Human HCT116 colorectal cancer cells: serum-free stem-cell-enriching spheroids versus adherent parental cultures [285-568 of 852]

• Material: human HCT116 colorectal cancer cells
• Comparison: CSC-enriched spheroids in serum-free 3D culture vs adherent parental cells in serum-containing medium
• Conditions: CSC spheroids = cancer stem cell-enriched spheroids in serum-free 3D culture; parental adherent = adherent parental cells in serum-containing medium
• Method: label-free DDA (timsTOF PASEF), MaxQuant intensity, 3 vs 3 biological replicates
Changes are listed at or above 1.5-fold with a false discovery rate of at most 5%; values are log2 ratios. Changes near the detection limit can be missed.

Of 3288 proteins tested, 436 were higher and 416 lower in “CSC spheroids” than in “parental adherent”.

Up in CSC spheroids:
Histone H3.1 (H3C1/H3-4/H3-5) [P68431]: +1.5; Transport and Golgi organization protein 1 homolog (MIA3) [Q5JRA6]: +1.5; Corrinoid adenosyltransferase MMAB (MMAB) [Q96EY8]: +1.5; Tyrosine-protein kinase CSK (CSK) [P41240]: +1.5; Splicing factor ESS-2 homolog (ESS2) [Q96DF8]: +1.5; Protein phosphatase methylesterase 1 (PPME1) [Q9Y570]: +1.5; CD99 antigen (CD99) [P14209]: +1.5; RNA-binding protein PNO1 (PNO1) [Q9NRX1]: +1.5; Target of rapamycin complex subunit LST8 (MLST8) [Q9BVC4]: +1.5; N-acetyl-D-glucosamine kinase (NAGK) [Q9UJ70]: +1.5; Histone H4 (H4C1) [P62805]: +1.5; Glycogen synthase kinase-3 beta (GSK3B) [P49841]: +1.5; Adaptin ear-binding coat-associated protein 2 (NECAP2) [Q9NVZ3]: +1.5; Thiopurine S-methyltransferase (TPMT) [P51580]: +1.5; 3-hydroxyisobutyrate dehydrogenase, mitochondrial (HIBADH) [P31937]: +1.5; Isocitrate dehydrogenase [NAD] subunit gamma, mitochondrial (IDH3G) [P51553]: +1.5; RNA polymerase-associated protein LEO1 (LEO1) [Q8WVC0]: +1.4; Phosphatidylinositol 5-phosphate 4-kinase type-2 gamma (PIP4K2C) [Q8TBX8]: +1.4; ADP-ribosylation factor GTPase-activating protein 1 (ARFGAP1) [Q8N6T3]: +1.4; Activating transcription factor 7-interacting protein 1 (ATF7IP) [Q6VMQ6]: +1.4; Ribonuclease T2 (RNASET2) [O00584]: +1.4; Disks large-associated protein 4 (DLGAP4) [Q9Y2H0]: +1.4; Myosin-14 (MYH14) [Q7Z406]: +1.4.
Tubulin-folding cofactor B (TBCB) [Q99426]: +1.4; RING finger protein 214 (RNF214) [Q8ND24]: +1.4; Calcium-transporting ATPase type 2C member 1 (ATP2C1) [P98194]: +1.4; Histone H1.0 (H1-0) [P07305]: +1.4; Heat shock protein beta-1 (HSPB1) [P04792]: +1.4; Lipoma-preferred partner (LPP) [Q93052]: +1.4; Methylsterol monooxygenase 1 (MSMO1) [Q15800]: +1.4; Gasdermin-D (GSDMD) [P57764]: +1.3; RNA-binding protein 4 (RBM4/RBM4B) [Q9BWF3]: +1.3; Protein farnesyltransferase subunit beta (FNTB) [P49356]: +1.3; Translationally-controlled tumor protein (TPT1) [P13693]: +1.3; Atlastin-3 (ATL3) [Q6DD88]: +1.3; Lanosterol 14-alpha demethylase (CYP51A1) [Q16850]: +1.3; 1,4-alpha-glucan-branching enzyme (GBE1) [Q04446]: +1.3; Peptidyl-prolyl cis-trans isomerase B (PPIB) [P23284]: +1.3; Putative hydrolase DDAH2 (DDAH2) [O95865]: +1.3; Elongin-C (ELOC) [Q15369]: +1.3; FACT complex subunit SSRP1 (SSRP1) [Q08945]: +1.3; Kinesin light chain 2 (KLC2) [Q9H0B6]: +1.3; Eukaryotic translation initiation factor 1 (EIF1/EIF1B) [P41567]: +1.3; Intraflagellar transport protein 25 homolog (IFT25) [Q9Y547]: +1.3; Interferon regulatory factor 2-binding protein 2 (IRF2BP2) [Q7Z5L9]: +1.3; Alpha-centractin (ACTR1A) [P61163]: +1.3.
TSC22 domain family protein 1 (TSC22D1) [Q15714]: +1.3; Breast cancer anti-estrogen resistance protein 1 (BCAR1) [P56945]: +1.3; NACHT, LRR and PYD domains-containing protein 2 (NLRP2) [Q9NX02]: +1.3; Echinoderm microtubule-associated protein-like 4 (EML4) [Q9HC35]: +1.3; Superoxide dismutase [Cu-Zn] (SOD1) [P00441]: +1.3; Type-1 angiotensin II receptor-associated protein (AGTRAP) [Q6RW13]: +1.3; CUB domain-containing protein 1 (CDCP1) [Q9H5V8]: +1.3; 7-dehydrocholesterol reductase (DHCR7) [Q9UBM7]: +1.3; Peroxiredoxin-2 (PRDX2) [P32119]: +1.3; Cytidine deaminase (CDA) [P32320]: +1.3; Integrator complex subunit 13 (INTS13) [Q9NVM9]: +1.3; Cysteine and glycine-rich protein 1 (CSRP1) [P21291]: +1.3; Protein C-mannosyl-transferase DPY19L1 (DPY19L1) [Q2PZI1]: +1.3; Elongation factor-like GTPase 1 (EFL1) [Q7Z2Z2]: +1.3; ATP-binding cassette sub-family F member 2 (ABCF2) [Q9UG63]: +1.3; Hypoxia-inducible factor 1-alpha inhibitor (HIF1AN) [Q9NWT6]: +1.3; Drebrin (DBN1) [Q16643]: +1.3; Deoxycytidylate deaminase (DCTD) [P32321]: +1.3; Alpha-2-macroglobulin receptor-associated protein (LRPAP1) [P30533]: +1.2; Armadillo repeat-containing X-linked protein 3 (ARMCX3) [Q9UH62]: +1.2; Beta-hexosaminidase subunit beta (HEXB) [P07686]: +1.2; Glutaredoxin-1 (GLRX) [P35754]: +1.2; Small COPII coat GTPase SAR1A (SAR1A) [Q9NR31]: +1.2.
Long-chain-fatty-acid--CoA ligase 1 (ACSL1) [P33121]: +1.2; DnaJ homolog subfamily A member 4 (DNAJA4) [Q8WW22]: +1.2; 2-oxoglutarate dehydrogenase complex component E1 (OGDH) [Q02218]: +1.2; Amphiregulin (AREG) [P15514]: +1.2; Synapse-associated protein 1 (SYAP1) [Q96A49]: +1.2; KRR1 small subunit processome component homolog (KRR1) [Q13601]: +1.2; Peptidyl-prolyl cis-trans isomerase FKBP8 (FKBP8) [Q14318]: +1.2; Glycogen [starch] synthase, muscle (GYS1) [P13807]: +1.2; General transcription factor 3C polypeptide 3 (GTF3C3) [Q9Y5Q9]: +1.2; Dolichyl-diphosphooligosaccharide--protein glycosyltransferase subunit STT3A (STT3A) [P46977]: +1.2; Tight junction protein 1 (TJP1) [Q07157]: +1.2; Intraflagellar transport protein 27 homolog (IFT27) [Q9BW83]: +1.2; Proteasome activator complex subunit 2 (PSME2) [Q9UL46]: +1.2; Caspase-7 (CASP7) [P55210]: +1.2; Epiplakin (EPPK1) [P58107]: +1.2; Vacuolar protein sorting-associated protein 4A (VPS4A) [Q9UN37]: +1.2; Protein HTATIP2 (HTATIP2) [Q9BUP3]: +1.2; Thiosulfate sulfurtransferase (TST) [Q16762]: +1.2; Myosin light polypeptide 6 (MYL6) [P60660]: +1.2; V-type proton ATPase 16 kDa proteolipid subunit c (ATP6V0C) [P27449]: +1.2; ADP-ribosylation factor-like protein 6-interacting protein 4 (ARL6IP4) [Q66PJ3]: +1.2; Isocitrate dehydrogenase [NADP] cytoplasmic (IDH1) [O75874]: +1.2; Protein FAM98B (FAM98B) [Q52LJ0]: +1.2.
Annexin A5 (ANXA5) [P08758]: +1.2; A-kinase anchor protein 13 (AKAP13) [Q12802]: +1.2; eIF-2-alpha kinase GCN2 (EIF2AK4) [Q9P2K8]: +1.2; Membrane-associated guanylate kinase, WW and PDZ domain-containing protein 1 (MAGI1) [Q96QZ7]: +1.2; E3 ubiquitin-protein ligase ARIH1 (ARIH1) [Q9Y4X5]: +1.2; Serpin B5 (SERPINB5) [P36952]: +1.1; Calponin-3 (CNN3) [Q15417]: +1.1; ADP-ribosylation factor-like protein 15 (ARL15) [Q9NXU5]: +1.1; Oxysterol-binding protein-related protein 8 (OSBPL8) [Q9BZF1]: +1.1; Glutamate dehydrogenase 1, mitochondrial (GLUD1) [P00367]: +1.1; 3-ketoacyl-CoA thiolase, peroxisomal (ACAA1) [P09110]: +1.1; Endoplasmic reticulum resident protein 29 (ERP29) [P30040]: +1.1; Glutamate-rich protein 5 (ERICH5) [Q6P6B1]: +1.1; Conserved oligomeric Golgi complex subunit 5 (COG5) [Q9UP83]: +1.1; Protein DEK (DEK) [P35659]: +1.1; Galectin-3 (LGALS3) [P17931]: +1.1; Protein sprouty homolog 4 (SPRY4) [Q9C004]: +1.1; Shootin-1 (SHTN1) [A0MZ66]: +1.1; Ubiquitin thioesterase OTUB1 (OTUB1) [Q96FW1]: +1.1; Activator of 90 kDa heat shock protein ATPase homolog 1 (AHSA1) [O95433]: +1.1; SLAIN motif-containing protein 2 (SLAIN2) [Q9P270]: +1.1; Small ribosomal subunit protein eS6 (RPS6) [P62753]: +1.1; Arginine/serine-rich coiled-coil protein 2 (RSRC2) [Q7L4I2]: +1.1.
Core-binding factor subunit beta (CBFB) [Q13951]: +1.1; Small glutamine-rich tetratricopeptide repeat-containing protein alpha (SGTA) [O43765]: +1.1; E3 ubiquitin-protein ligase LRSAM1 (LRSAM1) [Q6UWE0]: +1.1; ATP-binding cassette sub-family C member 2 (ABCC2) [Q92887]: +1.1; Large ribosomal subunit protein uL13 (RPL13A) [P40429]: +1.1; BRO1 domain-containing protein BROX (BROX) [Q5VW32]: +1.1; Ribosomal L1 domain-containing protein 1 (RSL1D1) [O76021]: +1.1; Dynein light chain Tctex-type 3 (DYNLT3) [P51808]: +1.1; Thymosin beta-4 (TMSB4X) [P62328]: +1.1; Mannosyl-oligosaccharide 1,2-alpha-mannosidase IA (MAN1A1) [P33908]: +1.1; Protein disulfide-isomerase A3 (PDIA3) [P30101]: +1.1; Nesprin-2 (SYNE2) [Q8WXH0]: +1.0; Sorting nexin-6 (SNX6) [Q9UNH7]: +1.0; PRA1 family protein 3 (ARL6IP5) [O75915]: +1.0; Golgi-specific brefeldin A-resistance guanine nucleotide exchange factor 1 (GBF1) [Q92538]: +1.0; Histone H2B type 1-M (H2BC14/H2BC15/H2BC9/…) [Q99879]: +1.0; Membrane-associated progesterone receptor component 1 (PGRMC1) [O00264]: +1.0; Histone H2A type 1-J (H2AC14/H2AC12/H2AJ/…) [Q99878]: +1.0; 6-phosphogluconate dehydrogenase, decarboxylating (PGD) [P52209]: +1.0; FACT complex subunit SPT16 (SUPT16H) [Q9Y5B9]: +1.0; Short/branched chain specific acyl-CoA dehydrogenase, mitochondrial (ACADSB) [P45954]: +1.0; Argininosuccinate lyase (ASL) [P04424]: +1.0; F-actin-uncapping protein LRRC16A (CARMIL1) [Q5VZK9]: +1.0.
Stromal interaction molecule 1 (STIM1) [Q13586]: +1.0; 14-3-3 protein sigma (SFN) [P31947]: +1.0; Synaptic vesicle membrane protein VAT-1 homolog (VAT1) [Q99536]: +1.0; Alpha-actinin-4 (ACTN4) [O43707]: +1.0; Non-histone chromosomal protein HMG-14 (HMGN1) [P05114]: +1.0.

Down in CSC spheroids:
Eukaryotic translation initiation factor 2D (EIF2D) [P41214]: -1.6; Mini-chromosome maintenance complex-binding protein (MCMBP) [Q9BTE3]: -1.6; Glycine--tRNA ligase (GARS1) [P41250]: -1.6; Pachytene checkpoint protein 2 homolog (TRIP13) [Q15645]: -1.6; Adenosine 5'-monophosphoramidase HINT2 (HINT2) [Q9BX68]: -1.6; RAC-alpha serine/threonine-protein kinase (AKT1/AKT3/AKT2) [P31749]: -1.6; Death domain-associated protein 6 (DAXX) [Q9UER7]: -1.5; WD repeat and HMG-box DNA-binding protein 1 (WDHD1) [O75717]: -1.5; Phosphoribosyl pyrophosphate synthase-associated protein 2 (PRPSAP2) [O60256]: -1.5; U5 small nuclear ribonucleoprotein 40 kDa protein (SNRNP40) [Q96DI7]: -1.5; Receptor-type tyrosine-protein phosphatase F (PTPRF) [P10586]: -1.5; GA-binding protein alpha chain (GABPA) [Q06546]: -1.5; D-3-phosphoglycerate dehydrogenase (PHGDH) [O43175]: -1.5; Transcription factor Sp3 (SP3) [Q02447]: -1.5; Methylcrotonoyl-CoA carboxylase beta chain, mitochondrial (MCCC2) [Q9HCC0]: -1.5; D-dopachrome decarboxylase (DDT/DDTL) [P30046]: -1.5; Copine-7 (CPNE7) [Q9UBL6]: -1.5; NudC domain-containing protein 1 (NUDCD1) [Q96RS6]: -1.5; General transcription factor IIH subunit 3 (GTF2H3) [Q13889]: -1.5; Integrator complex assembly factor BRAT1 (BRAT1) [Q6PJG6]: -1.5; NAD(P)H-hydrate epimerase (NAXE) [Q8NCW5]: -1.5; Nuclear pore complex protein Nup133 (NUP133) [Q8WUM0]: -1.5; Thioredoxin-related transmembrane protein 2 (TMX2) [Q9Y320]: -1.4; Lysophosphatidylcholine acyltransferase 1 (LPCAT1) [Q8NF37]: -1.4; Small ribosomal subunit protein mS39 (PTCD3) [Q96EY7]: -1.4; Integrin alpha-3 (ITGA3) [P26006]: -1.4; Thioredoxin domain-containing protein 12 (TXNDC12) [O95881]: -1.4; EF-hand domain-containing protein D2 (EFHD2) [Q96C19]: -1.4; Serine/arginine-rich splicing factor 7 (SRSF7) [Q16629]: -1.4; ESF1 homolog (ESF1) [Q9H501]: -1.4.
DNA topoisomerase 3-beta-1 (TOP3B) [O95985]: -1.4; Delta(14)-sterol reductase LBR (LBR) [Q14739]: -1.4; Latent-transforming growth factor beta-binding protein 4 (LTBP4) [Q8N2S1]: -1.4; Serine/threonine-protein kinase RIO1 (RIOK1) [Q9BRS2]: -1.4; Prostaglandin E synthase 3 (PTGES3) [Q15185]: -1.4; Ribosome quality control complex subunit NEMF (NEMF) [O60524]: -1.4; Rho GTPase-activating protein 4 (ARHGAP4) [P98171]: -1.4; U3 small nucleolar ribonucleoprotein protein MPP10 (MPHOSPH10) [O00566]: -1.4; Integrator complex subunit 4 (INTS4) [Q96HW7]: -1.3; Leukocyte elastase inhibitor (SERPINB1) [P30740]: -1.3; Casein kinase II subunit alpha' (CSNK2A2) [P19784]: -1.3; TRIO and F-actin-binding protein (TRIOBP) [Q9H2D6]: -1.3; Choline-phosphate cytidylyltransferase A (PCYT1A) [P49585]: -1.3; WD repeat-containing protein 36 (WDR36) [Q8NI36]: -1.3; Translation initiation factor eIF2B subunit epsilon (EIF2B5) [Q13144]: -1.3; Prostaglandin F2 receptor negative regulator (PTGFRN) [Q9P2B2]: -1.3; DNA-directed RNA polymerase I subunit RPA1 (POLR1A) [O95602]: -1.3; Catalase (CAT) [P04040]: -1.3; Lysophospholipase D GDPD1 (GDPD1) [Q8N9F7]: -1.3; WD repeat-containing protein 3 (WDR3) [Q9UNX4]: -1.3; Oligoribonuclease, mitochondrial (REXO2) [Q9Y3B8]: -1.3; Zinc finger protein 512 (ZNF512) [Q96ME7]: -1.3; Guanidinoacetate N-methyltransferase (GAMT) [Q14353]: -1.3; Ankycorbin (RAI14) [Q9P0K7]: -1.3; Exportin-5 (XPO5) [Q9HAV4]: -1.3; THO complex subunit 2 (THOC2) [Q8NI27]: -1.3; Transferrin receptor protein 1 (TFRC) [P02786]: -1.3; 10 kDa heat shock protein, mitochondrial (HSPE1) [P61604]: -1.2; Large ribosomal subunit protein eL36 (RPL36) [Q9Y3U8]: -1.2; Ribonucleases P/MRP protein subunit POP1 (POP1) [Q99575]: -1.2.
Ribosomal protein S6 kinase alpha-1 (RPS6KA1) [Q15418]: -1.2; Hydroxysteroid dehydrogenase-like protein 2 (HSDL2) [Q6YN16]: -1.2; Ubiquitin carboxyl-terminal hydrolase isozyme L5 (UCHL5) [Q9Y5K5]: -1.2; DNA-directed RNA polymerase, mitochondrial (POLRMT) [O00411]: -1.2; Gamma-tubulin complex component 4 (TUBGCP4) [Q9UGJ1]: -1.2; Small ribosomal subunit protein mS31 (MRPS31) [Q92665]: -1.2; Acylglycerol kinase, mitochondrial (AGK) [Q53H12]: -1.2; Zinc finger protein 24 (ZNF24) [P17028]: -1.2; LIM domain and actin-binding protein 1 (LIMA1) [Q9UHB6]: -1.2; Replication factor C subunit 3 (RFC3) [P40938]: -1.2; Arfaptin-1 (ARFIP1) [P53367]: -1.2; Charged multivesicular body protein 4b (CHMP4B) [Q9H444]: -1.2; Ribose-5-phosphate isomerase (RPIA) [P49247]: -1.2; Rab3 GTPase-activating protein catalytic subunit (RAB3GAP1) [Q15042]: -1.2; Protein NipSnap homolog 2 (NIPSNAP2) [O75323]: -1.2; Ribosome biogenesis protein NOP53 (NOP53) [Q9NZM5]: -1.2; GrpE protein homolog 1, mitochondrial (GRPEL1) [Q9HAV7]: -1.2; SH2 domain-containing protein 4A (SH2D4A) [Q9H788]: -1.2; Protein arginine N-methyltransferase 5 (PRMT5) [O14744]: -1.2; Eukaryotic translation initiation factor 1A, X-chromosomal (EIF1AX/EIF1AY) [P47813]: -1.2; Importin-8 (IPO8) [O15397]: -1.2; Microtubule-associated protein tau (MAPT) [P10636]: -1.2; Ribosome production factor 2 homolog (RPF2) [Q9H7B2]: -1.2; DNA-directed RNA polymerase I subunit RPA49 (POLR1E) [Q9GZS1]: -1.2; Hsp70-binding protein 1 (HSPBP1) [Q9NZL4]: -1.2; Queuine tRNA-ribosyltransferase accessory subunit 2 (QTRT2) [Q9H974]: -1.2; Serine/arginine-rich splicing factor 3 (SRSF3) [P84103]: -1.2; Adenine phosphoribosyltransferase (APRT) [P07741]: -1.1; Protein S100-A14 (S100A14) [Q9HCY8]: -1.1; Dynein axonemal assembly factor 5 (DNAAF5) [Q86Y56]: -1.1.
MMS19 nucleotide excision repair protein homolog (MMS19) [Q96T76]: -1.1; Glutathione reductase, mitochondrial (GSR) [P00390]: -1.1; BRCA2 and CDKN1A-interacting protein (BCCIP) [Q9P287]: -1.1; Protein kinase C and casein kinase substrate in neurons protein 3 (PACSIN3) [Q9UKS6]: -1.1; DAZ-associated protein 1 (DAZAP1) [Q96EP5]: -1.1; Large ribosomal subunit protein eL14 (RPL14) [P50914]: -1.1; Ribosome biogenesis protein SLX9 homolog (SLX9) [Q9NSI2]: -1.1; Transportin-3 (TNPO3) [Q9Y5L0]: -1.1; Transgelin-2 (TAGLN2) [P37802]: -1.1; Tubulin beta chain (TUBB) [P07437]: -1.1; Hippocalcin-like protein 1 (HPCAL1/HPCA) [P37235]: -1.1; PDZ domain-containing protein GIPC1 (GIPC1) [O14908]: -1.1; Protein SET (SET) [Q01105]: -1.1; Exosome complex component 10 (EXOSC10) [Q01780]: -1.1; Nucleolar protein 10 (NOL10) [Q9BSC4]: -1.1; Protein SAAL1 (SAAL1) [Q96ER3]: -1.1; KH domain-containing, RNA-binding, signal transduction-associated protein 1 (KHDRBS1) [Q07666]: -1.1; Small ribosomal subunit protein uS5 (RPS2) [P15880]: -1.1; Tyrosine--tRNA ligase, cytoplasmic (YARS1) [P54577]: -1.1; Ribosomal protein uL30-like (RPL7L1) [Q6DKI1]: -1.1; Protein ZNRD2 (ZNRD2) [O60232]: -1.1; La-related protein 1 (LARP1) [Q6PKG0]: -1.1; Pumilio homolog 1 (PUM1) [Q14671]: -1.1; CCR4-NOT transcription complex subunit 9 (CNOT9) [Q92600]: -1.1; Amino acid transporter heavy chain SLC3A2 (SLC3A2) [P08195]: -1.1; NADH dehydrogenase [ubiquinone] iron-sulfur protein 3, mitochondrial (NDUFS3) [O75489]: -1.1; Kinesin-like protein KIF20B (KIF20B) [Q96Q89]: -1.1; Cytochrome c oxidase assembly protein COX20, mitochondrial (COX20) [Q5RI15]: -1.1; Eukaryotic translation initiation factor 3 subunit B (EIF3B) [P55884]: -1.1; FAST kinase domain-containing protein 4 (TBRG4) [Q969Z0]: -1.1.
U2 small nuclear ribonucleoprotein B'' (SNRPB2) [P08579]: -1.1; Regulator of G-protein signaling 10 (RGS10) [O43665]: -1.1; Probable ATP-dependent RNA helicase DDX47 (DDX47) [Q9H0S4]: -1.0; RNA-binding protein 26 (RBM26) [Q5T8P6]: -1.0; DNA dC->dU-editing enzyme APOBEC-3C (APOBEC3C) [Q9NRW3]: -1.0; Cytochrome b-c1 complex subunit Rieske, mitochondrial (UQCRFS1) [P47985]: -1.0; Proteasome activator complex subunit 4 (PSME4) [Q14997]: -1.0; Pescadillo homolog (PES1) [O00541]: -1.0; U3 small nucleolar RNA-associated protein 14 homolog A (UTP14A) [Q9BVJ6]: -1.0; DnaJ homolog subfamily C member 10 (DNAJC10) [Q8IXB1]: -1.0; Actin-related protein 2/3 complex subunit 1A (ARPC1A) [Q92747]: -1.0; Fumarate hydratase, mitochondrial (FH) [P07954]: -1.0; RRP12-like protein (RRP12) [Q5JTH9]: -1.0; Zinc finger CCCH domain-containing protein 15 (ZC3H15) [Q8WU90]: -1.0; Pyruvate dehydrogenase E1 component subunit beta, mitochondrial (PDHB) [P11177]: -1.0; Symplekin (SYMPK) [Q92797]: -1.0; Inactive C-alpha-formylglycine-generating enzyme 2 (SUMF2) [Q8NBJ7]: -1.0; Acyl carrier protein, mitochondrial (NDUFAB1) [O14561]: -1.0; Rho-associated protein kinase 2 (ROCK2) [O75116]: -1.0; Eukaryotic translation initiation factor 4E (EIF4E) [P06730]: -1.0; Ornithine aminotransferase, mitochondrial (OAT) [P04181]: -1.0.